pksJ (Polyketide synthase PksJ) in Bacillus subtilis [P40806]

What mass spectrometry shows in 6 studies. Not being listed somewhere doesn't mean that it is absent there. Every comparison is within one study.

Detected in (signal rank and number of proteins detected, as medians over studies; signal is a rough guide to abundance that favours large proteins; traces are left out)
pellicle biofilm  rank 410 of 2500 (1 study)
cultured cells  rank 570 of 1700 (4 studies, 540 to 1000)
spores  rank 890 of 1800 (1 study)

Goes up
pellicle biofilm of Bacillus subtilis NCIB 3610 | 20 h vs 8 h of biofilm growth | 2.2x (n=3)

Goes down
Bacillus subtilis cultures grown in LB medium at 37 °C | ymcA deletion vs wild type, before heat shock | quantified only in WT 0 min (n=3)